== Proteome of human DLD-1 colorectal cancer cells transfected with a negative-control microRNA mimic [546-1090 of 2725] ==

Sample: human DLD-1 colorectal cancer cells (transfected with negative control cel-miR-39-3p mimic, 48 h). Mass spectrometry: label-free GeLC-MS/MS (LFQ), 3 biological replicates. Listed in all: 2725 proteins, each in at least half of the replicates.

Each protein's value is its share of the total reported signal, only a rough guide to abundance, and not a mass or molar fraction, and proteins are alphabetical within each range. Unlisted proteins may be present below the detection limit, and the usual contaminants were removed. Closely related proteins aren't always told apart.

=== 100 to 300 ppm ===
gene,description
ABCF1,ATP-binding cassette sub-family F member 1
ABCF2,ATP-binding cassette sub-family F member 2
ACAA1,"3-ketoacyl-CoA thiolase, peroxisomal"
ACADM,"Medium-chain specific acyl-CoA dehydrogenase, mitochondrial"
ACADVL,"Very long-chain specific acyl-CoA dehydrogenase, mitochondrial"
ACAT2,"Acetyl-CoA acetyltransferase, cytosolic"
ACIN1,Apoptotic chromatin condensation inducer in the nucleus
ACO2,"Aconitate hydratase, mitochondrial"
ACOT7,Cytosolic acyl coenzyme A thioester hydrolase
ACTR1A,Alpha-centractin
ACTR2,Actin-related protein 2
ADAR,Double-stranded RNA-specific adenosine deaminase
ADH5,Alcohol dehydrogenase class-3
ADSL,Adenylosuccinate lyase
ADSS2/ADSS1,Adenylosuccinate synthetase isozyme 2
AFG3L2/ANK2,Mitochondrial inner membrane m-AAA protease component AFG3L2
AGPS,"Alkyldihydroxyacetonephosphate synthase, peroxisomal"
AHCYL1/AHCYL2,S-adenosylhomocysteine hydrolase-like protein 1
AIFM1,"Apoptosis-inducing factor 1, mitochondrial"
AKR1A1,Aldo-keto reductase family 1 member A1
ALDH1B1,"Aldehyde dehydrogenase X, mitochondrial"
ALDH7A1,Alpha-aminoadipic semialdehyde dehydrogenase
ALDH9A1,4-trimethylaminobutyraldehyde dehydrogenase
ALPP/ALPG/ALPI,"Alkaline phosphatase, placental type"
ANP32B,Acidic leucine-rich nuclear phosphoprotein 32 family member B
AP2A1,AP-2 complex subunit alpha-1
APEH,Acylamino-acid-releasing enzyme
APMAP,Adipocyte plasma membrane-associated protein
APRT,Adenine phosphoribosyltransferase
ARCN1,Coatomer subunit delta
ARF4,ADP-ribosylation factor 4
ARFIP2,Arfaptin-2
ARHGAP1,Rho GTPase-activating protein 1
ARPC4,Actin-related protein 2/3 complex subunit 4
ASNS,Asparagine synthetase [glutamine-hydrolyzing]
ATP1B3,Sodium/potassium-transporting ATPase subunit beta-3
ATP5F1C,"ATP synthase F(1) complex subunit gamma, mitochondrial"
ATP5PB,"ATP synthase peripheral stalk subunit b, mitochondrial"
ATP5PD,"ATP synthase peripheral stalk subunit d, mitochondrial"
ATP5PO,"ATP synthase peripheral stalk subunit OSCP, mitochondrial"
ATP6V1B2/ATP6V1B1,"V-type proton ATPase subunit B, brain isoform"
ATPAF1,ATP synthase mitochondrial F1 complex assembly factor 1
ATXN10,Ataxin-10
ATXN2L,Ataxin-2-like protein
BAG2,BAG family molecular chaperone regulator 2
BAG3,BAG family molecular chaperone regulator 3
BAG6,Large proline-rich protein BAG6
BAZ1B,Tyrosine-protein kinase BAZ1B
BCAP31,B-cell receptor-associated protein 31
BCLAF1,Bcl-2-associated transcription factor 1
BLVRB,Flavin reductase (NADPH)
BOLA2,BolA-like protein 2
BRIX1,Ribosome biogenesis protein BRX1 homolog
BTF3,Transcription factor BTF3
BUB3,Mitotic checkpoint protein BUB3
BZW1,eIF5-mimic protein 2
BZW2,eIF5-mimic protein 1
C1QBP,"Complement component 1 Q subcomponent-binding protein, mitochondrial"
CALU,Calumenin
CAPN2,Calpain-2 catalytic subunit
CAPNS1,Calpain small subunit 1
CARS1,"Cysteine--tRNA ligase, cytoplasmic"
CAST,Calpastatin
CAT,Catalase
CBR1,Carbonyl reductase [NADPH] 1
CCAR1,Cell division cycle and apoptosis regulator protein 1
CCAR2,Cell cycle and apoptosis regulator protein 2
CCDC47,PAT complex subunit CCDC47
CD2AP,CD2-associated protein
CD9,CD9 antigen
CDC42,Cell division control protein 42 homolog
CDC5L,Cell division cycle 5-like protein
CDH1,Cadherin-1
CDK1,Cyclin-dependent kinase 1
CDV3,Protein CDV3 homolog
CHCHD3,MICOS complex subunit MIC19
CHD4/CHD5/CHD3,Chromodomain-helicase-DNA-binding protein 4
CHMP4B,Charged multivesicular body protein 4b
CIAPIN1,Anamorsin
CKAP5,Cytoskeleton-associated protein 5
CLTA,Clathrin light chain A
CLUH/PCDHAC2,Clustered mitochondria protein homolog
CMPK1,UMP-CMP kinase
CNN2,Calponin-2
CNN3,Calponin-3
CNPY2,Protein canopy homolog 2
COMT,Catechol O-methyltransferase
COPE,Coatomer subunit epsilon
COPG1,Coatomer subunit gamma-1
CORO1B,Coronin-1B
COX4I1,"Cytochrome c oxidase subunit 4 isoform 1, mitochondrial"
COX5B,"Cytochrome c oxidase subunit 5B, mitochondrial"
CPNE1,Copine-1
CPSF6,Cleavage and polyadenylation specificity factor subunit 6
CSNK2A1/CSNK2A3,Casein kinase II subunit alpha
CSRP1,Cysteine and glycine-rich protein 1
CSTF2,Cleavage stimulation factor subunit 2
CTNND1,Catenin delta-1
CTPS1,CTP synthase 1
CUL1,Cullin-1
CUL4B,Cullin-4B
CYB5R3,NADH-cytochrome b5 reductase 3
CYC1,"Cytochrome c1, heme protein, mitochondrial"
CYRIB/CYRIA,CYFIP-related Rac1 interactor B
DAZAP1,DAZ-associated protein 1
DCAF1,DDB1- and CUL4-associated factor 1
DCTN1,Dynactin subunit 1
DCTN2,Dynactin subunit 2
DCTPP1,dCTP pyrophosphatase 1
DDX18,ATP-dependent RNA helicase DDX18
DDX19A/DDX19B/DDX25,ATP-dependent RNA helicase DDX19A
DDX24,ATP-dependent RNA helicase DDX24
DDX27,Probable ATP-dependent RNA helicase DDX27
DDX39A,ATP-dependent RNA helicase DDX39A
DDX42,ATP-dependent RNA helicase DDX42
DDX46,Probable ATP-dependent RNA helicase DDX46
DDX6,Probable ATP-dependent RNA helicase DDX6
DEK,Protein DEK
DHX30,ATP-dependent RNA helicase DHX30
DIAPH1,Protein diaphanous homolog 1
DIS3,Exosome complex exonuclease RRP44
DKC1,H/ACA ribonucleoprotein complex subunit DKC1
DLAT,"Dihydrolipoyllysine-residue acetyltransferase component of pyruvate dehydrogenase complex, mitochondrial"
DLD,"Dihydrolipoyl dehydrogenase, mitochondrial"
DLST,"Dihydrolipoyllysine-residue succinyltransferase component of 2-oxoglutarate dehydrogenase complex, mitochondrial"
DNAJA2,DnaJ homolog subfamily A member 2
DNAJB1,DnaJ homolog subfamily B member 1
DNAJB11,DnaJ homolog subfamily B member 11
DNAJC7,DnaJ homolog subfamily C member 7
DNAJC8,DnaJ homolog subfamily C member 8
DNM1L,Dynamin-1-like protein
DNM2/DNM1/DNM3,Dynamin-2
DNMT1,DNA (cytosine-5)-methyltransferase 1
DNPEP,Aspartyl aminopeptidase
DPP3,Dipeptidyl peptidase 3
DRG1,Developmentally-regulated GTP-binding protein 1
DUT,"Deoxyuridine 5'-triphosphate nucleotidohydrolase, mitochondrial"
DYNC1I2,Cytoplasmic dynein 1 intermediate chain 2
DYNLL1,"Dynein light chain 1, cytoplasmic"
EBNA1BP2,Probable rRNA-processing protein EBP2
ECH1,"Delta(3,5)-Delta(2,4)-dienoyl-CoA isomerase, mitochondrial"
ECPAS,Proteasome adapter and scaffold protein ECM29
EEA1,Early endosome antigen 1
EHD1,EH domain-containing protein 1
EIF1AX,"Eukaryotic translation initiation factor 1A, X-chromosomal"
EIF2A,Eukaryotic translation initiation factor 2A
EIF2S2,Eukaryotic translation initiation factor 2 subunit 2
EIF3J,Eukaryotic translation initiation factor 3 subunit J
EIF3K,Eukaryotic translation initiation factor 3 subunit K
EIF3M,Eukaryotic translation initiation factor 3 subunit M
EIF4A2,Eukaryotic initiation factor 4A-II
EIF5,Eukaryotic translation initiation factor 5
EIF5B,Eukaryotic translation initiation factor 5B
ELAC2,Zinc phosphodiesterase ELAC protein 2
ELOB,Elongin-B
EMD,Emerin
EPB41L2/EPB41L3,Band 4.1-like protein 2
EPCAM,Epithelial cell adhesion molecule
EPHX1,Epoxide hydrolase 1
EPS8L2,Epidermal growth factor receptor kinase substrate 8-like protein 2
ERH,Enhancer of rudimentary homolog
ERO1A/ERO1B,ERO1-like protein alpha
ERP44,Endoplasmic reticulum resident protein 44
ESD,S-formylglutathione hydrolase
ESYT1,Extended synaptotagmin-1
ETF1,Eukaryotic peptide chain release factor subunit 1
ETFA,"Electron transfer flavoprotein subunit alpha, mitochondrial"
FAM120A/FAM120A2P,Constitutive coactivator of PPAR-gamma-like protein 1
FAM50A/FAM50B,Protein FAM50A
FAM98A,Protein FAM98A
FARSA,Phenylalanine--tRNA ligase alpha subunit
FAU,Ubiquitin-like FUBI-ribosomal protein eS30 fusion protein
FDFT1,Squalene synthase
FH,"Fumarate hydratase, mitochondrial"
FLII,Protein flightless-1 homolog
FTH1,Ferritin heavy chain
FUBP1,Far upstream element-binding protein 1
FUBP3,Far upstream element-binding protein 3
FXR1,RNA-binding protein FXR1
G3BP2,Ras GTPase-activating protein-binding protein 2
GEMIN5,Gem-associated protein 5
GET3,ATPase GET3
GLOD4,Glyoxalase domain-containing protein 4
GLRX3,Glutaredoxin-3
GNAI2,Guanine nucleotide-binding protein G(i) subunit alpha-2
GNB1/GNB3,Guanine nucleotide-binding protein G(I)/G(S)/G(T) subunit beta-1
GNB2/GNB4,Guanine nucleotide-binding protein G(I)/G(S)/G(T) subunit beta-2
GNL3,Guanine nucleotide-binding protein-like 3
GNPDA1/GNPDA2,Glucosamine-6-phosphate deaminase 1
GRHPR,Glyoxylate reductase/hydroxypyruvate reductase
GRPEL1,"GrpE protein homolog 1, mitochondrial"
GRSF1,G-rich sequence factor 1
GSN,Gelsolin
GSR,"Glutathione reductase, mitochondrial"
GSS,Glutathione synthetase
GSTM3,Glutathione S-transferase Mu 3
GTF2I/GTF2IRD2/GTF2IRD2B,General transcription factor II-I
GTPBP4,GTP-binding protein 4
HADH,"Hydroxyacyl-coenzyme A dehydrogenase, mitochondrial"
HADHB,"Trifunctional enzyme subunit beta, mitochondrial"
HARS1,"Histidine--tRNA ligase, cytoplasmic"
HDAC2,Histone deacetylase 2
HEXB,Beta-hexosaminidase subunit beta
HK1/HKDC1,Hexokinase-1
HK2/HK3/HKDC1,Hexokinase-2
HLA-A,"HLA class I histocompatibility antigen, A alpha chain"
HMGA1,High mobility group protein HMG-I/HMG-Y
HMGCS1/HMGCS2,"Hydroxymethylglutaryl-CoA synthase, cytoplasmic"
HMOX2,Heme oxygenase 2
HNRNPUL1,Heterogeneous nuclear ribonucleoprotein U-like protein 1
HNRNPUL2,Heterogeneous nuclear ribonucleoprotein U-like protein 2
HP1BP3,Heterochromatin protein 1-binding protein 3
HPRT1,Hypoxanthine-guanine phosphoribosyltransferase
HSD17B10,3-hydroxyacyl-CoA dehydrogenase type-2
HUWE1,E3 ubiquitin-protein ligase HUWE1
IARS2,"Isoleucine--tRNA ligase, mitochondrial"
IDE,Insulin-degrading enzyme
IDH3A,"Isocitrate dehydrogenase [NAD] subunit alpha, mitochondrial"
IDH3B,"Isocitrate dehydrogenase [NAD] subunit beta, mitochondrial"
INF2,Inverted formin-2
ITGB1,Integrin beta-1
ITGB4,Integrin beta-4
JPT1,Jupiter microtubule associated homolog 1
KLC2,Kinesin light chain 2
KPNA4,Importin subunit alpha-3
KTN1,Kinectin
LAD1,Ladinin-1
LARS1,"Leucine--tRNA ligase, cytoplasmic"
LETM1,Mitochondrial proton/calcium exchanger protein
LMAN1,Protein ERGIC-53
LONP1,"Lon protease homolog, mitochondrial"
LRRC47,Leucine-rich repeat-containing protein 47
LRRFIP1,Leucine-rich repeat flightless-interacting protein 1
LUC7L2,Putative RNA-binding protein Luc7-like 2
LYAR,Cell growth-regulating nucleolar protein
MAGOHB,Protein mago nashi homolog 2
MANF,Mesencephalic astrocyte-derived neurotrophic factor
MAP2K2,Dual specificity mitogen-activated protein kinase kinase 2
MAPK1,Mitogen-activated protein kinase 1
MARCKS,Myristoylated alanine-rich C-kinase substrate
MCM5,DNA replication licensing factor MCM5
ME1,NADP-dependent malic enzyme
ME2,"NAD-dependent malic enzyme, mitochondrial"
MISP,Mitotic interactor and substrate of PLK1
MLEC,Malectin
MOGS,Mannosyl-oligosaccharide glucosidase
MOV10,Helicase MOV-10
MRTO4,mRNA turnover protein 4 homolog
MTA2,Metastasis-associated protein MTA2
MTCH2,Mitochondrial carrier homolog 2
MTDH,Protein LYRIC
MTREX,Exosome RNA helicase MTR4
MVP,Major vault protein
MYBBP1A,Myb-binding protein 1A
MYG1,MYG1 exonuclease
MYH10,Myosin-10
MYL12A/MYL12B/MYL9,Myosin regulatory light chain 12A
MYO1B,Unconventional myosin-Ib
MYO1C,Unconventional myosin-Ic
NAA10/NAA11,N-alpha-acetyltransferase 10
NAA15,"N-alpha-acetyltransferase 15, NatA auxiliary subunit"
NANS,N-acetylneuraminate-9-phosphate synthase
NAPA,Alpha-soluble NSF attachment protein
NAT10,RNA cytidine acetyltransferase
NCAPD2/FKBP4,Condensin complex subunit 1
NCEH1,Neutral cholesterol ester hydrolase 1
NDUFS1,"NADH-ubiquinone oxidoreductase 75 kDa subunit, mitochondrial"
NHERF1,Na(+)/H(+) exchange regulatory cofactor NHE-RF1
NIBAN2,Protein Niban 2
NLRP2,"NACHT, LRR and PYD domains-containing protein 2"
NMT1/NMT2,Glycylpeptide N-tetradecanoyltransferase 1
NOC2L,Nucleolar complex protein 2 homolog
NSF,Vesicle-fusing ATPase
NSUN2,RNA cytosine C(5)-methyltransferase NSUN2
NUDT21,Cleavage and polyadenylation specificity factor subunit 5
NUDT5,ADP-sugar pyrophosphatase
NUP133,Nuclear pore complex protein Nup133
NUP155,Nuclear pore complex protein Nup155
NUP50,Nuclear pore complex protein Nup50
NUP93,Nuclear pore complex protein Nup93
OSBP,Oxysterol-binding protein 1
OTUB1,Ubiquitin thioesterase OTUB1
PACSIN2,Protein kinase C and casein kinase substrate in neurons protein 2
PAFAH1B1,Platelet-activating factor acetylhydrolase IB subunit beta
PAFAH1B3,Platelet-activating factor acetylhydrolase IB subunit alpha1
PAK2,Serine/threonine-protein kinase PAK 2
PAPSS1,Bifunctional 3'-phosphoadenosine 5'-phosphosulfate synthase 1
PAPSS2,Bifunctional 3'-phosphoadenosine 5'-phosphosulfate synthase 2
PBK,Lymphokine-activated killer T-cell-originated protein kinase
PCBD1,Pterin-4-alpha-carbinolamine dehydratase
PCK2/PCK1,"Phosphoenolpyruvate carboxykinase [GTP], mitochondrial"
PCMT1,Protein-L-isoaspartate(D-aspartate) O-methyltransferase
PDCD11,Protein RRP5 homolog
PDHB,"Pyruvate dehydrogenase E1 component subunit beta, mitochondrial"
PDLIM1,PDZ and LIM domain protein 1
PDXDC1/PDXDC2P,Pyridoxal-dependent decarboxylase domain-containing protein 1
PDXK,Pyridoxal kinase
PES1,Pescadillo homolog
PFAS,Phosphoribosylformylglycinamidine synthase
PFKM,"ATP-dependent 6-phosphofructokinase, muscle type"
PGAM5,"Serine/threonine-protein phosphatase PGAM5, mitochondrial"
PGLS,6-phosphogluconolactonase
PGM1,Phosphoglucomutase-1
PGM2,Phosphopentomutase
PGRMC1,Membrane-associated progesterone receptor component 1
PKP3,Plakophilin-3
PMPCA,Mitochondrial-processing peptidase subunit alpha
PNN,Pinin
PNP,Purine nucleoside phosphorylase
POTEE/POTEF/POTEKP,POTE ankyrin domain family member E
PPAT,Amidophosphoribosyltransferase
PPID,Peptidyl-prolyl cis-trans isomerase D
PPL,Periplakin
PPM1G,Protein phosphatase 1G
PPP1CB,Serine/threonine-protein phosphatase PP1-beta catalytic subunit
PPP2CA,Serine/threonine-protein phosphatase 2A catalytic subunit alpha isoform
PPP2R2A/PPP2R2C/PPP2R2B,Serine/threonine-protein phosphatase 2A 55 kDa regulatory subunit B alpha isoform
PRDX4,Peroxiredoxin-4
PRKRA,Interferon-inducible double-stranded RNA-dependent protein kinase activator A
PRMT5,Protein arginine N-methyltransferase 5
PRPF4,U4/U6 small nuclear ribonucleoprotein Prp4
PRPF40A,Pre-mRNA-processing factor 40 homolog A
PRPF6,Pre-mRNA-processing factor 6
PRPS1,Ribose-phosphate pyrophosphokinase 1
PRRC2C,Protein PRRC2C
PSIP1,PC4 and SFRS1-interacting protein
PSMA2,Proteasome subunit alpha type-2
PSMB2,Proteasome subunit beta type-2
PSMB3,Proteasome subunit beta type-3
PSMB4,Proteasome subunit beta type-4
PSMB6,Proteasome subunit beta type-6
PSMC3,26S proteasome regulatory subunit 6A
PSMD14,26S proteasome non-ATPase regulatory subunit 14
PSMD4,26S proteasome non-ATPase regulatory subunit 4
PSMD5,26S proteasome non-ATPase regulatory subunit 5
PSMD8,26S proteasome non-ATPase regulatory subunit 8
PSME3,Proteasome activator complex subunit 3
PSPC1,Paraspeckle component 1
PSPH,Phosphoserine phosphatase
PTPN1,Tyrosine-protein phosphatase non-receptor type 1
PUF60,Poly(U)-binding-splicing factor PUF60
PYCR1,"Pyrroline-5-carboxylate reductase 1, mitochondrial"
PYGB,"Glycogen phosphorylase, brain form"
RAB10,Ras-related protein Rab-10
RAB14,Ras-related protein Rab-14
RAB2A,Ras-related protein Rab-2A
RAB5C,Ras-related protein Rab-5C
RAB6A/RAB6B/RAB6C,Ras-related protein Rab-6A
RAE1,mRNA export factor RAE1
RALY,RNA-binding protein Raly
RANBP2,E3 SUMO-protein ligase RanBP2
RANGAP1,Ran GTPase-activating protein 1
RAP1B/RAP1BL,Ras-related protein Rap-1b
RBBP4,Histone-binding protein RBBP4
RBM25,RNA-binding protein 25
RBM39/RBM23,RNA-binding protein 39
RBM4,RNA-binding protein 4
RDX,Radixin
RECQL,ATP-dependent DNA helicase Q1
RNF213,E3 ubiquitin-protein ligase RNF213
RNPEP,Aminopeptidase B
ROCK2,Rho-associated protein kinase 2
RPL18A,Large ribosomal subunit protein eL20
RPL22,Large ribosomal subunit protein eL22
RPL22L1,Ribosomal protein eL22-like
RPL24,Large ribosomal subunit protein eL24
RPL28,Large ribosomal subunit protein eL28
RPL31,Large ribosomal subunit protein eL31
RPL34,Large ribosomal subunit protein eL34
RPL39P5/RPL39,Putative ribosomal protein eL39-like 5
RPL7L1,Ribosomal protein uL30-like
RPS15,Small ribosomal subunit protein uS19
RPS21,Small ribosomal subunit protein eS21
RPS23,Small ribosomal subunit protein uS12
RPS26P11/RPS26,Putative ribosomal protein eS26-like
RPS28,Small ribosomal subunit protein eS28
RPS29,Small ribosomal subunit protein uS14
RPS6KA1/RPS6KA2,Ribosomal protein S6 kinase alpha-1
RRM2,Ribonucleoside-diphosphate reductase subunit M2
RRP12,RRP12-like protein
RRP1B,Ribosomal RNA processing protein 1 homolog B
RTRAF,"RNA transcription, translation and transport factor protein"
S100P,Protein S100-P
SAFB,Scaffold attachment factor B1
SAMHD1,Deoxynucleoside triphosphate triphosphohydrolase SAMHD1
SAR1A,Small COPII coat GTPase SAR1A
SARNP,SAP domain-containing ribonucleoprotein
SART1,U4/U6.U5 tri-snRNP-associated protein 1
SART3,"Spliceosome associated factor 3, U4/U6 recycling protein"
SBDS,Ribosome maturation protein SBDS
SCRN1,Secernin-1
SDHA,"Succinate dehydrogenase [ubiquinone] flavoprotein subunit, mitochondrial"
SEC22B,Vesicle-trafficking protein SEC22b
SEC23B,Protein transport protein Sec23B
SEC24C,Protein transport protein Sec24C
SEC61A1/SEC61A2,Protein transport protein Sec61 subunit alpha isoform 1
SELENBP1,Methanethiol oxidase
SEPTIN11,Septin-11
SEPTIN7/SEPTIN14,Septin-7
SERPINB6,Serpin B6
SF1,Splicing factor 1
SF3A3,Splicing factor 3A subunit 3
SFXN1,Sideroflexin-1
SHMT1,"Serine hydroxymethyltransferase, cytosolic"
SHTN1,Shootin-1
SLC12A2,Solute carrier family 12 member 2
SLC16A1,Monocarboxylate transporter 1
SLC1A5,Neutral amino acid transporter B(0)
SLC25A11,Mitochondrial 2-oxoglutarate/malate carrier protein
SLC25A13,"Electrogenic aspartate/glutamate antiporter SLC25A13, mitochondrial"
SLC25A24,Mitochondrial adenyl nucleotide antiporter SLC25A24
SLC25A6,ADP/ATP translocase 3
SLC7A5/SLC7A7,Large neutral amino acids transporter small subunit 1
SLIRP,"SRA stem-loop-interacting RNA-binding protein, mitochondrial"
SMC1A,Structural maintenance of chromosomes protein 1A
SMC2,Structural maintenance of chromosomes protein 2
SMC3,Structural maintenance of chromosomes protein 3
SMC4,Structural maintenance of chromosomes protein 4
SMCHD1,Structural maintenance of chromosomes flexible hinge domain-containing protein 1
SMU1,WD40 repeat-containing protein SMU1
SNRPA,U1 small nuclear ribonucleoprotein A
SNRPA1,U2 small nuclear ribonucleoprotein A'
SNRPB/SNRPN,Small nuclear ribonucleoprotein-associated proteins B and B'
SNRPD1,Small nuclear ribonucleoprotein Sm D1
SNRPD2,Small nuclear ribonucleoprotein Sm D2
SNRPD3,Small nuclear ribonucleoprotein Sm D3
SNU13,NHP2-like protein 1
SNX2,Sorting nexin-2
SNX3,Sorting nexin-3
SORD,Sorbitol dehydrogenase
SPTLC1,Serine palmitoyltransferase 1
SQSTM1,Sequestosome-1
SRM,Spermidine synthase
SRP14,Signal recognition particle 14 kDa protein
SRP68,Signal recognition particle subunit SRP68
SRP72,Signal recognition particle subunit SRP72
SRPRB,Signal recognition particle receptor subunit beta
SRRT,Serrate RNA effector molecule homolog
SRSF10/SRSF12,Serine/arginine-rich splicing factor 10
SRSF2,Serine/arginine-rich splicing factor 2
SRSF5,Serine/arginine-rich splicing factor 5
SRSF9,Serine/arginine-rich splicing factor 9
STMN1,Stathmin
STOML2,"Stomatin-like protein 2, mitochondrial"
STUB1,E3 ubiquitin-protein ligase CHIP
SUB1,Activated RNA polymerase II transcriptional coactivator p15
SUMO2/SUMO4,Small ubiquitin-related modifier 2
SUPT5H,Transcription elongation factor SPT5
SUPT6H,Transcription elongation factor SPT6
TAF15,TATA-binding protein-associated factor 2N
TARDBP,TAR DNA-binding protein 43
TAX1BP1,Tax1-binding protein 1
TCERG1/TCERG1L,Transcription elongation regulator 1
TCOF1,Treacle protein
TECR,Very-long-chain enoyl-CoA reductase
TES,Testin
THOP1,Thimet oligopeptidase
TIAL1,Nucleolysin TIAR
TJP1,Tight junction protein 1
TJP2,Tight junction protein 2
TMED10,Transmembrane emp24 domain-containing protein 10
TMED9,Transmembrane emp24 domain-containing protein 9
TMEM43,Transmembrane protein 43
TMOD3/TMOD1,Tropomodulin-3
TMX1,Thioredoxin-related transmembrane protein 1
TOMM34,Mitochondrial import receptor subunit TOM34
TOMM40,Mitochondrial import receptor subunit TOM40 homolog
TOMM70,Mitochondrial import receptor subunit TOM70
TOP2A,DNA topoisomerase 2-alpha
TPD52,Tumor protein D52
TPD52L2,Tumor protein D54
TPM1,Tropomyosin alpha-1 chain
TPP2,Tripeptidyl-peptidase 2
TRA2B,Transformer-2 protein homolog beta
TRIM25,E3 ubiquitin/ISG15 ligase TRIM25
TSN,Translin
TST,Thiosulfate sulfurtransferase
TUBA1A/TUBA3E,Tubulin alpha-1A chain
TUBB3,Tubulin beta-3 chain
TWF1,Twinfilin-1
TWF2/TLR9,Twinfilin-2
TXLNA,Alpha-taxilin
TXNDC17,Thioredoxin domain-containing protein 17
TXNL1,Thioredoxin-like protein 1
TXNRD1,"Thioredoxin reductase 1, cytoplasmic"
U2AF1/U2AF1L4,Splicing factor U2AF 35 kDa subunit
U2AF2,Splicing factor U2AF 65 kDa subunit
U2SURP,U2 snRNP-associated SURP motif-containing protein
UBA6,Ubiquitin-like modifier-activating enzyme 6
UBAP2L,Ubiquitin-associated protein 2-like
UBE2I,SUMO-conjugating enzyme UBC9
UBE2K,Ubiquitin-conjugating enzyme E2 K
UBE2V2,Ubiquitin-conjugating enzyme E2 variant 2
UBQLN1,Ubiquilin-1
UBR4,E3 ubiquitin-protein ligase UBR4
UGGT1,UDP-glucose:glycoprotein glucosyltransferase 1
UMPS,Uridine 5'-monophosphate synthase
UNC45A,Protein unc-45 homolog A
UPF1,Regulator of nonsense transcripts 1
USP10,Ubiquitin carboxyl-terminal hydrolase 10
USP7,Ubiquitin carboxyl-terminal hydrolase 7
VAPA,Vesicle-associated membrane protein-associated protein A
VAPB,Vesicle-associated membrane protein-associated protein B/C
VASP,Vasodilator-stimulated phosphoprotein
VDAC3,Non-selective voltage-gated ion channel VDAC3
VIL1,Villin-1
VPS29,Vacuolar protein sorting-associated protein 29
VPS35,Vacuolar protein sorting-associated protein 35
VPS4B,Vacuolar protein sorting-associated protein 4B
XPNPEP1,Xaa-Pro aminopeptidase 1
ZC3H15,Zinc finger CCCH domain-containing protein 15
ZC3HAV1,Zinc finger CCCH-type antiviral protein 1
ZNF207,BUB3-interacting and GLEBS motif-containing protein ZNF207
ZNF326,DBIRD complex subunit ZNF326
ZYX,Zyxin

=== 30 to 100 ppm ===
gene_name,name
ACP1,Low molecular weight phosphotyrosine protein phosphatase
ARPC3,Actin-related protein 2/3 complex subunit 3
CLPX,"ATP-dependent clpX-like chaperone, mitochondrial"
COLGALT1,Procollagen galactosyltransferase 1
CYFIP1,Cytoplasmic FMR1-interacting protein 1
DDAH1,"N(G),N(G)-dimethylarginine dimethylaminohydrolase 1"
EPB41L1,Band 4.1-like protein 1
GDF15,Growth/differentiation factor 15
GIPC1,PDZ domain-containing protein GIPC1
HMGB3,High mobility group protein B3
HNRNPH2,Heterogeneous nuclear ribonucleoprotein H2
IPO4,Importin-4
ITGA6,Integrin alpha-6
MAT2B,Methionine adenosyltransferase 2 subunit beta
METAP1,Methionine aminopeptidase 1
NAA50,N-alpha-acetyltransferase 50
OCIAD1,OCIA domain-containing protein 1
PCNP,PEST proteolytic signal-containing nuclear protein
PMPCB,Mitochondrial-processing peptidase subunit beta
POLA1,DNA polymerase alpha catalytic subunit
PUM3,Pumilio homolog 3
RBM12,RNA-binding protein 12
REEP5,Receptor expression-enhancing protein 5
SEC23A,Protein transport protein Sec23A
SNW1,SNW domain-containing protein 1
SUCLA2,"Succinate--CoA ligase [ADP-forming] subunit beta, mitochondrial"
TRMT10C,tRNA methyltransferase 10 homolog C
UBE2M,NEDD8-conjugating enzyme Ubc12
UQCRFS1/UQCRFS1P1,"Cytochrome b-c1 complex subunit Rieske, mitochondrial"
WDR43,WD repeat-containing protein 43